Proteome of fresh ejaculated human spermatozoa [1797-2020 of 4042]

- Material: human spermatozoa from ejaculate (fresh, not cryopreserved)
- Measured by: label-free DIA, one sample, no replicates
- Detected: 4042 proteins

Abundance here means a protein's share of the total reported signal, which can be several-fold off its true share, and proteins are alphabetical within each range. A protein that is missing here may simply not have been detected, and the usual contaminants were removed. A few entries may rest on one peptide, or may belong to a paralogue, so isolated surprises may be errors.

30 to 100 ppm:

| gene | protein id | description |
| --- | --- | --- |
| ACAD11 | Q709F0 | Acyl-CoA dehydrogenase family member 11 |
| AGPAT3 | Q9NRZ7 | 1-acyl-sn-glycerol-3-phosphate acyltransferase gamma |
| AGTRAP | Q6RW13 | Type-1 angiotensin II receptor-associated protein |
| AHNAK | Q09666 | Neuroblast differentiation-associated protein AHNAK |
| AIFM1 | O95831 | Apoptosis-inducing factor 1, mitochondrial |
| ALDH2 | P05091 | Aldehyde dehydrogenase, mitochondrial |
| ALDH4A1 | P30038 | Delta-1-pyrroline-5-carboxylate dehydrogenase, mitochondrial |
| ALG6 | Q9Y672 | Dolichyl pyrophosphate Man9GlcNAc2 alpha-1,3-glucosyltransferase |
| AMN1 | Q8IY45 | Protein AMN1 homolog |
| ARF5 | P84085 | ADP-ribosylation factor 5 |
| ARL6IP5 | O75915 | PRA1 family protein 3 |
| ARPC3 | O15145 | Actin-related protein 2/3 complex subunit 3 |
| ARPC5 | O15511 | Actin-related protein 2/3 complex subunit 5 |
| ARPC5L | Q9BPX5 | Actin-related protein 2/3 complex subunit 5-like protein |
| ART3 | Q13508 | Ecto-ADP-ribosyltransferase 3 |
| ASIP | P42127 | Agouti-signaling protein |
| ATAD1 | Q8NBU5 | Outer mitochondrial transmembrane helix translocase |
| ATP2A3 | Q93084 | Sarcoplasmic/endoplasmic reticulum calcium ATPase 3 |
| ATP5IF1 | Q9UII2 | ATPase inhibitor, mitochondrial |
| ATP6AP1 | Q15904 | V-type proton ATPase subunit S1 |
| ATP6V1B2 | P21281 | V-type proton ATPase subunit B, brain isoform |
| B4GALT1 | P15291 | Beta-1,4-galactosyltransferase 1 |
| BASP1 | P80723 | Brain acid soluble protein 1 |
| BBS7 | Q8IWZ6 | BBSome complex member BBS7 |
| BDH1 | Q02338 | D-beta-hydroxybutyrate dehydrogenase, mitochondrial |
| BPNT2 | Q9NX62 | Golgi-resident adenosine 3',5'-bisphosphate 3'-phosphatase |
| BRAF | P15056 | Serine/threonine-protein kinase B-raf |
| BSPH1 | Q075Z2 | Binder of sperm protein homolog 1 |
| C2orf74 | A8MZ97 | Uncharacterized protein C2orf74 |
| CAD | P27708 | Multifunctional protein CAD |
| CAPS | Q13938 | Calcyphosin |
| CCDC27 | Q2M243 | Coiled-coil domain-containing protein 27 |
| CETN1 | Q12798 | Centrin-1 |
| CFAP251 | Q8TBY9 | Cilia- and flagella-associated protein 251 |
| CFAP300 | Q9BRQ4 | Cilia- and flagella-associated protein 300 |
| CFAP61 | Q8NHU2 | Cilia- and flagella-associated protein 61 |
| CIMAP1B | A8MYP8 | Ciliary microtubule associated protein 1B |
| CLUAP1 | Q96AJ1 | Clusterin-associated protein 1 |
| CLXN | Q9HAE3 | Calaxin |
| CMPK2 | Q5EBM0 | UMP-CMP kinase 2, mitochondrial |
| COLGALT1 | Q8NBJ5 | Procollagen galactosyltransferase 1 |
| COPZ1 | P61923 | Coatomer subunit zeta-1 |
| COX20 | Q5RI15 | Cytochrome c oxidase assembly protein COX20, mitochondrial |
| CPM | P14384 | Carboxypeptidase M |
| CPTP | Q5TA50 | Ceramide-1-phosphate transfer protein |
| CSDE1 | O75534 | Cold shock domain-containing protein E1 |
| CST3 | P01034 | Cystatin-C |
| CSTB | P04080 | Cystatin-B |
| CTPS1 | P17812 | CTP synthase 1 |
| CTSH | P09668 | Pro-cathepsin H |
| CUL5 | Q93034 | Cullin-5 |
| CYBA | P13498 | Cytochrome b-245 light chain |
| DIP2B | Q9P265 | Disco-interacting protein 2 homolog B |
| DNAI3 | Q8IWG1 | Dynein axonemal intermediate chain 3 |
| DNAJA3 | Q96EY1 | DnaJ homolog subfamily A member 3, mitochondrial |
| DPEP1 | P16444 | Dipeptidase 1 |
| EFTUD2 | Q15029 | 116 kDa U5 small nuclear ribonucleoprotein component |
| EIF1AX | P47813 | Eukaryotic translation initiation factor 1A, X-chromosomal |
| EIF3CL/EIF3C | B5ME19 | Eukaryotic translation initiation factor 3 subunit C-like protein |
| EIF3F | O00303 | Eukaryotic translation initiation factor 3 subunit F |
| EIF4A3 | P38919 | Eukaryotic initiation factor 4A-III |
| EMC6 | Q9BV81 | ER membrane protein complex subunit 6 |
| EML2 | O95834 | Echinoderm microtubule-associated protein-like 2 |
| EPS8L2 | Q9H6S3 | Epidermal growth factor receptor kinase substrate 8-like protein 2 |
| EXOC5 | O00471 | Exocyst complex component 5 |
| FAM3B | P58499 | Protein FAM3B |
| FKBP1A | P62942 | Peptidyl-prolyl cis-trans isomerase FKBP1A |
| FKBP5 | Q13451 | Peptidyl-prolyl cis-trans isomerase FKBP5 |
| FSTL1 | Q12841 | Follistatin-related protein 1 |
| GABPB1 | Q06547 | GA-binding protein subunit beta-1 |
| GALE | Q14376 | UDP-glucose 4-epimerase |
| GAS8 | O95995 | Dynein regulatory complex subunit 4 |
| GEMIN8 | Q9NWZ8 | Gem-associated protein 8 |
| GET4 | Q7L5D6 | Golgi to ER traffic protein 4 homolog |
| GFER | P55789 | FAD-linked sulfhydryl oxidase ALR |
| GLIPR1L2 | Q4G1C9 | GLIPR1-like protein 2 |
| GMPPA | Q96IJ6 | Mannose-1-phosphate guanylyltransferase regulatory subunit alpha |
| GSK3B | P49841 | Glycogen synthase kinase-3 beta |
| GSTCD | Q8NEC7 | Glutathione S-transferase C-terminal domain-containing protein |
| HEBP2 | Q9Y5Z4 | Heme-binding protein 2 |
| HGD | Q93099 | Homogentisate 1,2-dioxygenase |
| HLA-DRB1 | P01911 | HLA class II histocompatibility antigen, DRB1 beta chain |
| HNRNPA1 | P09651 | Heterogeneous nuclear ribonucleoprotein A1 |
| HNRNPH3 | P31942 | Heterogeneous nuclear ribonucleoprotein H3 |
| HNRNPR | O43390 | Heterogeneous nuclear ribonucleoprotein R |
| HNRNPUL2 | Q1KMD3 | Heterogeneous nuclear ribonucleoprotein U-like protein 2 |
| HSP90AA2P | Q14568 | Heat shock protein HSP 90-alpha A2 |
| HTATIP2 | Q9BUP3 | Protein HTATIP2 |
| IDH2 | P48735 | Isocitrate dehydrogenase [NADP], mitochondrial |
| IFT25 | Q9Y547 | Intraflagellar transport protein 25 homolog |
| IGLC2/IGLC3 | P0DOY2 | Immunoglobulin lambda constant 2 |
| INSL6 | Q9Y581 | Insulin-like peptide INSL6 |
| IPO13 | O94829 | Importin-13 |
| ISOC2 | Q96AB3 | Isochorismatase domain-containing protein 2 |
| ITGB2 | P05107 | Integrin beta-2 |
| ITPA | Q9BY32 | Inosine triphosphate pyrophosphatase |
| JUP | P14923 | Junction plakoglobin |
| KHSRP | Q92945 | Far upstream element-binding protein 2 |
| KIF2B | Q8N4N8 | Kinesin-like protein KIF2B |
| KPNA7 | A9QM74 | Importin subunit alpha-8 |
| LRRC23 | Q53EV4 | Leucine-rich repeat-containing protein 23 |
| LRRC74A | Q0VAA2 | Leucine-rich repeat-containing protein 74A |
| LSM12 | Q3MHD2 | Protein LSM12 |
| LSM2 | Q9Y333 | U6 snRNA-associated Sm-like protein LSm2 |
| LY6K | Q17RY6 | Lymphocyte antigen 6K |
| LYZ | P61626 | Lysozyme C |
| MAGEA4 | P43358 | Melanoma-associated antigen 4 |
| MARCKS | P29966 | Myristoylated alanine-rich C-kinase substrate |
| MAT2B | Q9NZL9 | Methionine adenosyltransferase 2 subunit beta |
| MESD | Q14696 | LRP chaperone MESD |
| METRN | Q9UJH8 | Meteorin |
| MROH2B | Q7Z745 | Maestro heat-like repeat-containing protein family member 2B |
| MROH7 | Q68CQ1 | Maestro heat-like repeat-containing protein family member 7 |
| MTX1 | Q13505 | Metaxin-1 |
| MUC6 | Q6W4X9 | Mucin-6 |
| NADSYN1 | Q6IA69 | Glutamine-dependent NAD(+) synthetase |
| NBPF20/NBPF9/NBPF8/… | P0DPF2 | NBPF family member NBPF20 |
| NDUFB1 | O75438 | NADH dehydrogenase [ubiquinone] 1 beta subcomplex subunit 1 |
| NEDD4L | Q96PU5 | E3 ubiquitin-protein ligase NEDD4-like |
| NID1 | P14543 | Nidogen-1 |
| NMT2/NMT1 | O60551 | Glycylpeptide N-tetradecanoyltransferase 2 |
| NUDCD1 | Q96RS6 | NudC domain-containing protein 1 |
| NUP160 | Q12769 | Nuclear pore complex protein Nup160 |
| OCIAD1 | Q9NX40 | OCIA domain-containing protein 1 |
| ODAD3 | A5D8V7 | Outer dynein arm-docking complex subunit 3 |
| OGDHL | Q9ULD0 | 2-oxoglutarate dehydrogenase-like, mitochondrial |
| ORM1 | P02763 | Alpha-1-acid glycoprotein 1 |
| OSBP | P22059 | Oxysterol-binding protein 1 |
| PANK4 | Q9NVE7 | 4'-phosphopantetheine phosphatase |
| PEA15 | Q15121 | Astrocytic phosphoprotein PEA-15 |
| PEX16 | Q9Y5Y5 | Peroxisomal membrane protein PEX16 |
| PIN1 | Q13526 | Peptidyl-prolyl cis-trans isomerase NIMA-interacting 1 |
| PITHD1 | Q9GZP4 | PITH domain-containing protein 1 |
| PIWIL1 | Q96J94 | Piwi-like protein 1 |
| PLOD1 | Q02809 | Procollagen-lysine,2-oxoglutarate 5-dioxygenase 1 |
| PNPT1 | Q8TCS8 | Polyribonucleotide nucleotidyltransferase 1, mitochondrial |
| PPME1 | Q9Y570 | Protein phosphatase methylesterase 1 |
| PPP6R1 | Q9UPN7 | Serine/threonine-protein phosphatase 6 regulatory subunit 1 |
| PRPSAP1 | Q14558 | Phosphoribosyl pyrophosphate synthase-associated protein 1 |
| PSAT1 | Q9Y617 | Phosphoserine aminotransferase |
| PSCA | O43653 | Prostate stem cell antigen |
| PSMA8 | Q8TAA3 | Proteasome subunit alpha-type 8 |
| PSMD4 | P55036 | 26S proteasome non-ATPase regulatory subunit 4 |
| PTBP2 | Q9UKA9 | Polypyrimidine tract-binding protein 2 |
| PTGS2 | P35354 | Prostaglandin G/H synthase 2 |
| PYCR1 | P32322 | Pyrroline-5-carboxylate reductase 1, mitochondrial |
| QRICH2 | Q9H0J4 | Glutamine-rich protein 2 |
| RAB1A | P62820 | Ras-related protein Rab-1A |
| RABGGTA | Q92696 | Geranylgeranyl transferase type-2 subunit alpha |
| RABL2A/RABL2B | Q9UBK7 | Rab-like protein 2A |
| RAE1 | P78406 | mRNA export factor RAE1 |
| RALB | P11234 | Ras-related protein Ral-B |
| RANBP6 | O60518 | Ran-binding protein 6 |
| RBBP9 | O75884 | Serine hydrolase RBBP9 |
| RBM14 | Q96PK6 | RNA-binding protein 14 |
| RFT1 | Q96AA3 | Man(5)GlcNAc(2)-PP-dolichol translocation protein RFT1 |
| RGPD5 | Q99666 | RANBP2-like and GRIP domain-containing protein 5/6 |
| RNF114 | Q9Y508 | E3 ubiquitin-protein ligase RNF114 |
| ROMO1 | P60602 | Reactive oxygen species modulator 1 |
| RPL10L | Q96L21 | Ribosomal protein uL16-like |
| RPL9 | P32969 | Large ribosomal subunit protein uL6 |
| RPS21 | P63220 | Small ribosomal subunit protein eS21 |
| RPS27L | Q71UM5 | Ribosomal protein eS27-like |
| RPS6KB1/RPS6KB2 | P23443 | Ribosomal protein S6 kinase beta-1 |
| RTCA | O00442 | RNA 3'-terminal phosphate cyclase |
| S100A10 | P60903 | Protein S100-A10 |
| S100A11 | P31949 | Protein S100-A11 |
| SCAMP2 | O15127 | Secretory carrier-associated membrane protein 2 |
| SCAMP4 | Q969E2 | Secretory carrier-associated membrane protein 4 |
| SCP2 | P22307 | Sterol carrier protein 2 |
| SEC11C | Q9BY50 | Signal peptidase complex catalytic subunit SEC11C |
| SEC23B | Q15437 | Protein transport protein Sec23B |
| SEC61G | P60059 | Protein transport protein Sec61 subunit gamma |
| SEPTIN2 | Q15019 | Septin-2 |
| SGPL1 | O95470 | Sphingosine-1-phosphate lyase 1 |
| SKIC3 | Q6PGP7 | Superkiller complex protein 3 |
| SLC25A20 | O43772 | Mitochondrial carnitine/acylcarnitine carrier protein |
| SLC25A24 | Q6NUK1 | Mitochondrial adenyl nucleotide antiporter SLC25A24 |
| SLC27A4 | Q6P1M0 | Long-chain fatty acid transport protein 4 |
| SLC30A1 | Q9Y6M5 | Proton-coupled zinc antiporter SLC30A1 |
| SLC35B2 | Q8TB61 | Adenosine 3'-phospho 5'-phosphosulfate transporter 1 |
| SLC44A5 | Q8NCS7 | Choline transporter-like protein 5 |
| SMARCA5 | O60264 | SWI/SNF-related matrix-associated actin-dependent regulator of chromatin subfamily A member 5 |
| SMC1A | Q14683 | Structural maintenance of chromosomes protein 1A |
| SMPD1 | P17405 | Sphingomyelin phosphodiesterase |
| SNX3 | O60493 | Sorting nexin-3 |
| SPACA7 | Q96KW9 | Sperm acrosome-associated protein 7 |
| SPINK2 | P20155 | Serine protease inhibitor Kazal-type 2 |
| SPMAP2 | Q9P2T0 | Sperm microtubule associated protein 2 |
| SPMIP3 | Q5SVJ3 | Protein SPMIP3 |
| SPTBN1 | Q01082 | Spectrin beta chain, non-erythrocytic 1 |
| SRP9 | P49458 | Signal recognition particle 9 kDa protein |
| SRRT | Q9BXP5 | Serrate RNA effector molecule homolog |
| SSR3 | Q9UNL2 | Translocon-associated protein subunit gamma |
| STAM2 | O75886 | Signal transducing adapter molecule 2 |
| STMN1 | P16949 | Stathmin |
| SUMF2 | Q8NBJ7 | Inactive C-alpha-formylglycine-generating enzyme 2 |
| SYAP1 | Q96A49 | Synapse-associated protein 1 |
| SYNE1 | Q8NF91 | Nesprin-1 |
| TAGLN2 | P37802 | Transgelin-2 |
| TBC1D17 | Q9HA65 | TBC1 domain family member 17 |
| TBCE | Q15813 | Tubulin-specific chaperone E |
| TEX46 | H3BTG2 | Testis-expressed protein 46 |
| TLE4 | Q04727 | Transducin-like enhancer protein 4 |
| TMED3 | Q9Y3Q3 | Transmembrane emp24 domain-containing protein 3 |
| TMED5 | Q9Y3A6 | Transmembrane emp24 domain-containing protein 5 |
| TMT1A | Q9H8H3 | Thiol S-methyltransferase TMT1A |
| TOMM20 | Q15388 | Mitochondrial import receptor subunit TOM20 homolog |
| TRAPPC5 | Q8IUR0 | Trafficking protein particle complex subunit 5 |
| TRIM69 | Q86WT6 | E3 ubiquitin-protein ligase TRIM69 |
| TTC12 | Q9H892 | Tetratricopeptide repeat protein 12 |
| TTC21B | Q7Z4L5 | Tetratricopeptide repeat protein 21B |
| TXNDC12 | O95881 | Thioredoxin domain-containing protein 12 |
| TXNRD1 | Q16881 | Thioredoxin reductase 1, cytoplasmic |
| UBE2L5 | A0A1B0GUS4 | Ubiquitin-conjugating enzyme E2 L5 |
| UBE2Z | Q9H832 | Ubiquitin-conjugating enzyme E2 Z |
| UBE4A | Q14139 | Ubiquitin conjugation factor E4 A |
| UBXN1 | Q04323 | UBX domain-containing protein 1 |
| UFD1 | Q92890 | Ubiquitin recognition factor in ER-associated degradation protein 1 |
| UFL1 | O94874 | E3 UFM1-protein ligase 1 |
| VPS28 | Q9UK41 | Vacuolar protein sorting-associated protein 28 homolog |
| WDR19 | Q8NEZ3 | WD repeat-containing protein 19 |
| WFS1 | O76024 | Wolframin |
| ZNHIT2 | Q9UHR6 | Zinc finger HIT domain-containing protein 2 |